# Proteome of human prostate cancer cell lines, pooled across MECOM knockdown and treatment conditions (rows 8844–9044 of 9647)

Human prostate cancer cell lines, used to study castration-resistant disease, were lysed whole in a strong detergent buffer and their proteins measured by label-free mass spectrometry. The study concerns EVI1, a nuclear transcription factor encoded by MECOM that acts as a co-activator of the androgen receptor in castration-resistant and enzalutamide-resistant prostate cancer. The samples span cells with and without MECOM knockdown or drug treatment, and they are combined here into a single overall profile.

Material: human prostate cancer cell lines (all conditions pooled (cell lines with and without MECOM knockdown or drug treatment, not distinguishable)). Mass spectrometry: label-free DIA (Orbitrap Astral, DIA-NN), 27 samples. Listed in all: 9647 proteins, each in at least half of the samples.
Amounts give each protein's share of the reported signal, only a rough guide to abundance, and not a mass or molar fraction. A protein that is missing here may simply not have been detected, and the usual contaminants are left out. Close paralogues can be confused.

8844. Zinc transporter ZIP9 (SLC39A9)	1.7 ppm
8845. Putative E3 ubiquitin-protein ligase UNKL (UNKL)	1.7 ppm, seen in 26 of 27
8846. Protein KRBA1 (KRBA1)	1.7 ppm
8847. Polycystin-2 (PKD2)	1.7 ppm
8848. Protein FAM53C (FAM53C)	1.7 ppm, seen in 26 of 27
8849. Ornithine decarboxylase (ODC1)	1.7 ppm, seen in 18 of 27
8850. Sorting nexin-10 (SNX10)	1.7 ppm, seen in 21 of 27
8851. FGGY carbohydrate kinase domain-containing protein (FGGY)	1.7 ppm, seen in 25 of 27
8852. Beta-galactoside alpha-2,6-sialyltransferase 1 (ST6GAL1)	1.7 ppm, seen in 20 of 27
8853. Rho GTPase-activating protein 42 (ARHGAP42)	1.7 ppm, seen in 25 of 27
8854. IQ domain-containing protein E (IQCE)	1.7 ppm
8855. Protein TMEPAI (PMEPA1)	1.7 ppm, seen in 15 of 27
8856. Protein LDOC1 (LDOC1)	1.7 ppm, seen in 16 of 27
8857. DnaJ homolog subfamily B member 9 (DNAJB9)	1.7 ppm, seen in 17 of 27
8858. Regulator of G-protein signaling 2 (RGS2)	1.7 ppm, seen in 19 of 27
8859. Solute carrier family 12 member 6 (SLC12A6)	1.7 ppm
8860. Protein strawberry notch homolog 2 (SBNO2)	1.7 ppm, seen in 26 of 27
8861. Alanine aminotransferase 1 (GPT)	1.7 ppm, seen in 19 of 27
8862. DNA transposase THAP9 (THAP9)	1.7 ppm
8863. DNA endonuclease RBBP8 (RBBP8)	1.7 ppm
8864. Protein LRATD1 (LRATD1)	1.7 ppm
8865. Solute carrier family 41 member 3 (SLC41A3)	1.7 ppm
8866. Proteasome subunit beta type-10 (PSMB10)	1.7 ppm
8867. DNA-binding protein RFX2 (RFX2)	1.7 ppm
8868. AN1-type zinc finger protein 3 (ZFAND3)	1.7 ppm
8869. Receptor-type tyrosine-protein phosphatase delta (PTPRD)	1.7 ppm, seen in 18 of 27
8870. F-box only protein 5 (FBXO5)	1.7 ppm, seen in 26 of 27
8871. Zinc finger and BTB domain-containing protein 39 (ZBTB39)	1.7 ppm, seen in 23 of 27
8872. Arf-GAP with Rho-GAP domain, ANK repeat and PH domain-containing protein 2 (ARAP2)	1.7 ppm
8873. Spindlin-3 (SPIN3)	1.7 ppm
8874. Ephrin-A5 (EFNA5)	1.7 ppm, seen in 21 of 27
8875. Ankyrin-2 (ANK2)	1.7 ppm
8876. Circadian locomoter output cycles protein kaput (CLOCK)	1.7 ppm, seen in 26 of 27
8877. SOSS complex subunit B2 (NABP1)	1.7 ppm, seen in 19 of 27
8878. Protein dispatched homolog 2 (DISP2)	1.7 ppm, seen in 18 of 27
8879. DNA repair protein XRCC2 (XRCC2)	1.7 ppm
8880. Ribonuclease P protein subunit p21 (RPP21)	1.6 ppm, seen in 20 of 27
8881. Zinc finger protein 624 (ZNF624)	1.6 ppm, seen in 26 of 27
8882. Tyrosine-protein kinase Mer (MERTK)	1.6 ppm, seen in 25 of 27
8883. Histone-lysine N-methyltransferase SETD1B (SETD1B)	1.6 ppm, seen in 19 of 27
8884. Calcyphosin-2 (CAPS2)	1.6 ppm, seen in 24 of 27
8885. Zinc finger protein 594 (ZNF594)	1.6 ppm, seen in 25 of 27
8886. DNA repair protein REV1 (REV1)	1.6 ppm
8887. Fatty acid 2-hydroxylase (FA2H)	1.6 ppm, seen in 22 of 27
8888. Bifunctional heparan sulfate N-deacetylase/N-sulfotransferase 2 (NDST2)	1.6 ppm
8889. Amyloid beta precursor like protein 1 (APLP1)	1.6 ppm, seen in 24 of 27
8890. Phosphatidylinositol-3,5-bisphosphate 3-phosphatase MTMR4 (MTMR4)	1.6 ppm
8891. Protocadherin beta-11 (PCDHB11)	1.6 ppm, seen in 18 of 27
8892. Terminal nucleotidyltransferase 4A (TENT4A)	1.6 ppm
8893. Zinc finger protein DPF3 (DPF3)	1.6 ppm, seen in 18 of 27
8894. Beta-galactosidase-1-like protein (GLB1L)	1.6 ppm, seen in 19 of 27
8895. Transmembrane channel-like protein 6 (TMC6)	1.6 ppm
8896. Zinc finger protein 160 (ZNF160)	1.6 ppm
8897. Transmembrane protein 268 (TMEM268)	1.6 ppm, seen in 26 of 27
8898. Microtubule cross-linking factor 1 (MTCL1)	1.6 ppm, seen in 26 of 27
8899. F-box/LRR-repeat protein 2 (FBXL2)	1.6 ppm, seen in 15 of 27
8900. Transforming growth factor beta receptor type 3 (TGFBR3)	1.6 ppm, seen in 23 of 27
8901. Voltage-dependent L-type calcium channel subunit beta-2 (CACNB2)	1.6 ppm, seen in 19 of 27
8902. Serine/threonine-protein kinase DCLK2 (DCLK2)	1.6 ppm
8903. Interferon regulatory factor 7 (IRF7)	1.6 ppm, seen in 23 of 27
8904. Fos-related antigen 2 (FOSL2)	1.6 ppm, seen in 26 of 27
8905. Zinc finger protein 202 (ZNF202)	1.6 ppm
8906. U2 small nuclear ribonucleoprotein auxiliary factor 35 kDa subunit-related protein 2 (ZRSR2)	1.6 ppm, seen in 24 of 27
8907. Zinc finger and BTB domain-containing protein 34 (ZBTB34)	1.6 ppm
8908. MTRF1L release factor glutamine methyltransferase (HEMK1)	1.6 ppm
8909. Regulator of G-protein signaling 12 (RGS12)	1.6 ppm
8910. Ras association domain-containing protein 1 (RASSF1)	1.6 ppm, seen in 26 of 27
8911. Lipoyl amidotransferase LIPT1, mitochondrial (LIPT1)	1.6 ppm, seen in 26 of 27
8912. Uncharacterized aarF domain-containing protein kinase 2 (ADCK2)	1.6 ppm, seen in 26 of 27
8913. C-type mannose receptor 2 (MRC2)	1.6 ppm, seen in 16 of 27
8914. Cytochrome c oxidase assembly factor 8 (COA8)	1.6 ppm, seen in 26 of 27
8915. Endoplasmic reticulum membrane sensor NFE2L1 (NFE2L1)	1.6 ppm
8916. Heat shock protein HSP 90-alpha A2 (HSP90AA2P)	1.6 ppm, seen in 26 of 27
8917. Nidogen-1 (NID1)	1.6 ppm, seen in 19 of 27
8918. Ataxin-7-like protein 2 (ATXN7L2)	1.6 ppm
8919. Potassium-transporting ATPase alpha chain 1 (ATP4A)	1.6 ppm, seen in 24 of 27
8920. Zinc finger and BTB domain-containing protein 12 (ZBTB12)	1.6 ppm, seen in 25 of 27
8921. Ectonucleotide pyrophosphatase/phosphodiesterase family member 5 (ENPP5)	1.6 ppm, seen in 26 of 27
8922. T-cell activation inhibitor, mitochondrial (TCAIM)	1.6 ppm
8923. Cyclin-dependent kinase 20 (CDK20)	1.6 ppm, seen in 24 of 27
8924. Glypican-2 (GPC2)	1.6 ppm, seen in 22 of 27
8925. Coiled-coil domain-containing protein 57 (CCDC57)	1.6 ppm, seen in 25 of 27
8926. Leukemia inhibitory factor receptor (LIFR)	1.6 ppm, seen in 19 of 27
8927. BLOC-3 complex member HPS4 (HPS4)	1.6 ppm
8928. Ras association domain-containing protein 8 (RASSF8)	1.6 ppm
8929. Protocadherin-1 (PCDH1)	1.6 ppm, seen in 23 of 27
8930. Hemoglobin subunit theta-1 (HBQ1)	1.6 ppm, seen in 22 of 27
8931. SMC5-SMC6 complex localization factor protein 1 (SLF1)	1.6 ppm, seen in 23 of 27
8932. Steryl-sulfatase (STS)	1.6 ppm, seen in 18 of 27
8933. ATP-binding cassette sub-family C member 5 (ABCC5)	1.6 ppm
8934. Transcription factor SOX-12 (SOX12)	1.6 ppm
8935. Epsilon-sarcoglycan (SGCE)	1.6 ppm, seen in 20 of 27
8936. Zinc finger protein 239 (ZNF239)	1.6 ppm
8937. Fatty-acid amide hydrolase 2 (FAAH2)	1.6 ppm
8938. Spermatogenesis-associated protein 13 (SPATA13)	1.6 ppm, seen in 25 of 27
8939. Regulating synaptic membrane exocytosis protein 2 (RIMS2)	1.6 ppm
8940. RNA pseudouridylate synthase domain-containing protein 1 (RPUSD1)	1.6 ppm
8941. Histone-lysine N-methyltransferase 2C (KMT2C)	1.6 ppm
8942. DnaJ homolog subfamily C member 24 (DNAJC24)	1.5 ppm, seen in 26 of 27
8943. Fanconi anemia core complex-associated protein 24 (FAAP24)	1.5 ppm, seen in 25 of 27
8944. Migration and invasion-inhibitory protein (MIIP)	1.5 ppm
8945. Carbonic anhydrase 5B, mitochondrial (CA5B)	1.5 ppm, seen in 15 of 27
8946. Zinc finger protein 552 (ZNF552)	1.5 ppm
8947. BLOC-3 complex member HPS1 (HPS1)	1.5 ppm
8948. FYVE, RhoGEF and PH domain-containing protein 1 (FGD1)	1.5 ppm
8949. Phospholipid-transporting ATPase ABCA7 (ABCA7)	1.5 ppm
8950. Transcription factor SOX-6 (SOX6)	1.5 ppm, seen in 21 of 27
8951. ADP-ribosylation factor-like protein 5A (ARL5A)	1.5 ppm
8952. Ras and EF-hand domain-containing protein (RASEF)	1.5 ppm
8953. Dendrin (DDN)	1.5 ppm, seen in 16 of 27
8954. Prolyl 3-hydroxylase 2 (P3H2)	1.5 ppm, seen in 25 of 27
8955. Dual specificity tyrosine-phosphorylation-regulated kinase 3 (DYRK3)	1.5 ppm, seen in 17 of 27
8956. Centrosomal protein of 164 kDa (CEP164)	1.5 ppm
8957. Calcineurin B homologous protein 3 (TESC)	1.5 ppm, seen in 20 of 27
8958. Cathepsin L2 (CTSV)	1.5 ppm, seen in 26 of 27
8959. Transcription factor Sp8 (SP8)	1.5 ppm, seen in 18 of 27
8960. Probable gluconokinase (IDNK)	1.5 ppm, seen in 25 of 27
8961. Cysteine protease ATG4D (ATG4D)	1.5 ppm, seen in 26 of 27
8962. Large neutral amino acids transporter small subunit 3 (SLC43A1)	1.5 ppm
8963. Rho GTPase-activating protein 23 (ARHGAP23)	1.5 ppm, seen in 14 of 27
8964. Zinc finger protein 77 (ZNF77)	1.5 ppm, seen in 26 of 27
8965. Tectonic-1 (TCTN1)	1.5 ppm, seen in 16 of 27
8966. E3 ubiquitin-protein ligase TRAIP (TRAIP)	1.5 ppm, seen in 26 of 27
8967. Zinc finger protein 70 (ZNF70)	1.5 ppm, seen in 24 of 27
8968. D site-binding protein (DBP)	1.5 ppm, seen in 23 of 27
8969. Cilia- and flagella-associated protein 410 (CFAP410)	1.5 ppm
8970. Cadherin EGF LAG seven-pass G-type receptor 2 (CELSR2)	1.5 ppm
8971. E3 ubiquitin-protein ligase RNFT1 (RNFT1)	1.5 ppm
8972. Histone-lysine N-methyltransferase SUV39H1 (SUV39H1)	1.5 ppm, seen in 26 of 27
8973. GPN-loop GTPase 2 (GPN2)	1.5 ppm, seen in 21 of 27
8974. mRNA decay activator protein ZFP36L2 (ZFP36L2)	1.5 ppm, seen in 15 of 27
8975. Fatty acid desaturase 3 (FADS3)	1.5 ppm, seen in 26 of 27
8976. Enhancer of filamentation 1 (NEDD9)	1.5 ppm, seen in 21 of 27
8977. THAP domain-containing protein 3 (THAP3)	1.5 ppm, seen in 25 of 27
8978. Multiple epidermal growth factor-like domains protein 8 (MEGF8)	1.5 ppm
8979. Homeobox protein MSX-2 (MSX2)	1.5 ppm, seen in 17 of 27
8980. Calcium/calmodulin-dependent protein kinase type 1B (PNCK)	1.5 ppm, seen in 21 of 27
8981. IQ motif and SEC7 domain-containing protein 2 (IQSEC2)	1.5 ppm
8982. Centrosomal protein of 95 kDa (CEP95)	1.5 ppm
8983. Protein sprouty homolog 2 (SPRY2)	1.5 ppm, seen in 25 of 27
8984. Sodium-independent sulfate anion transporter (SLC26A11)	1.5 ppm, seen in 26 of 27
8985. Peroxisomal membrane protein 11A (PEX11A)	1.5 ppm, seen in 15 of 27
8986. Tumor protein p73 (TP73)	1.5 ppm
8987. TBC1 domain family member 14 (TBC1D14)	1.5 ppm
8988. Coenzyme Q-binding protein COQ10 homolog A, mitochondrial (COQ10A)	1.5 ppm, seen in 20 of 27
8989. Dual specificity tyrosine-phosphorylation-regulated kinase 1B (DYRK1B)	1.5 ppm, seen in 25 of 27
8990. Serine/threonine-protein kinase NLK (NLK)	1.5 ppm, seen in 25 of 27
8991. PHD finger protein 19 (PHF19)	1.5 ppm, seen in 20 of 27
8992. Tafazzin (TAFAZZIN)	1.5 ppm, seen in 26 of 27
8993. GPI alpha-1,2-mannosyltransferase 3 (PIGB)	1.5 ppm
8994. Zinc finger protein 440 (ZNF440)	1.5 ppm
8995. Cullin-associated NEDD8-dissociated protein 2 (CAND2)	1.5 ppm, seen in 14 of 27
8996. Cyclin-Q (CCNQ)	1.5 ppm, seen in 24 of 27
8997. Transmembrane and coiled-coil domain-containing protein 6 (TMCO6)	1.5 ppm
8998. DDB1- and CUL4-associated factor 12-like protein 2 (DCAF12L2)	1.5 ppm, seen in 15 of 27
8999. cAMP-dependent protein kinase type I-beta regulatory subunit (PRKAR1B)	1.4 ppm, seen in 20 of 27
9000. Protocadherin alpha-13 (PCDHA13)	1.4 ppm, seen in 16 of 27
9001. Perilipin-5 (PLIN5)	1.4 ppm, seen in 15 of 27
9002. Discoidin, CUB and LCCL domain-containing protein 2 (DCBLD2)	1.4 ppm, seen in 19 of 27
9003. Serine/threonine-protein kinase PDIK1L (PDIK1L)	1.4 ppm, seen in 21 of 27
9004. Solute carrier family 25 member 36 (SLC25A36)	1.4 ppm
9005. Kinesin heavy chain isoform 5A (KIF5A)	1.4 ppm, seen in 21 of 27
9006. Leucine-rich repeat-containing protein 4B (LRRC4B)	1.4 ppm, seen in 14 of 27
9007. Zinc fingers and homeoboxes protein 1, isoform 2 (ZHX1-C8orf76/C8orf76)	1.4 ppm, seen in 24 of 27
9008. Haptoglobin-related protein (HPR)	1.4 ppm, seen in 14 of 27
9009. Serine/threonine-protein kinase 17A (STK17A)	1.4 ppm
9010. Cartilage intermediate layer protein 2 (CILP2)	1.4 ppm, seen in 24 of 27
9011. KICSTOR subunit 2 (KICS2)	1.4 ppm
9012. Leucine-rich repeats and immunoglobulin-like domains protein 1 (LRIG1)	1.4 ppm
9013. Centrosomal protein kizuna (KIZ)	1.4 ppm, seen in 25 of 27
9014. Mitochondrial glycine transporter (SLC25A38)	1.4 ppm
9015. DNA damage-inducible transcript 4 protein (DDIT4)	1.4 ppm, seen in 21 of 27
9016. Transcription factor E2F5 (E2F5)	1.4 ppm
9017. Ankyrin repeat domain-containing protein 13B (ANKRD13B)	1.4 ppm, seen in 26 of 27
9018. Dual specificity mitogen-activated protein kinase kinase 5 (MAP2K5)	1.4 ppm
9019. Voltage-dependent calcium channel beta subunit-associated regulatory protein (CBARP)	1.4 ppm, seen in 26 of 27
9020. Leucine-rich repeat-containing protein 45 (LRRC45)	1.4 ppm
9021. F-box/WD repeat-containing protein 1A (BTRC)	1.4 ppm
9022. IgG receptor FcRn large subunit p51 (FCGRT)	1.4 ppm, seen in 18 of 27
9023. Glutathione S-transferase Mu 4 (GSTM4)	1.4 ppm, seen in 17 of 27
9024. Zinc finger protein ZFAT (ZFAT)	1.4 ppm
9025. Volume-regulated anion channel subunit LRRC8B (LRRC8B)	1.4 ppm
9026. Zinc finger matrin-type protein 3 (ZMAT3)	1.4 ppm
9027. BBSome complex member BBS5 (BBS5)	1.4 ppm
9028. E3 ISG15--protein ligase HERC5 (HERC5)	1.4 ppm, seen in 24 of 27
9029. Sarcoplasmic/endoplasmic reticulum calcium ATPase 3 (ATP2A3)	1.4 ppm, seen in 18 of 27
9030. Zinc finger protein 302 (ZNF302)	1.4 ppm, seen in 20 of 27
9031. Zinc finger protein 420 (ZNF420)	1.4 ppm
9032. Protein kinase C epsilon type (PRKCE)	1.4 ppm
9033. Testis-expressed protein 9 (TEX9)	1.4 ppm, seen in 23 of 27
9034. Proline-rich protein 5 (PRR5)	1.4 ppm, seen in 25 of 27
9035. Pleckstrin homology domain-containing family H member 1 (PLEKHH1)	1.4 ppm, seen in 25 of 27
9036. H(+)/Cl(-) exchange transporter 6 (CLCN6)	1.4 ppm, seen in 18 of 27
9037. Zinc finger and BTB domain-containing protein 45 (ZBTB45)	1.4 ppm
9038. Zinc finger protein 395 (ZNF395)	1.4 ppm, seen in 26 of 27
9039. EP300-interacting inhibitor of differentiation 1 (EID1)	1.4 ppm, seen in 25 of 27
9040. FYVE, RhoGEF and PH domain-containing protein 6 (FGD6)	1.4 ppm, seen in 26 of 27
9041. Extracellular matrix organizing protein FRAS1 (FRAS1)	1.4 ppm, seen in 19 of 27
9042. ATP-dependent RNA helicase DHX58 (DHX58)	1.4 ppm, seen in 26 of 27
9043. Protein-tyrosine sulfotransferase 2 (TPST2)	1.4 ppm, seen in 18 of 27
9044. Leucine-rich repeat-containing protein 28 (LRRC28)	1.4 ppm, seen in 26 of 27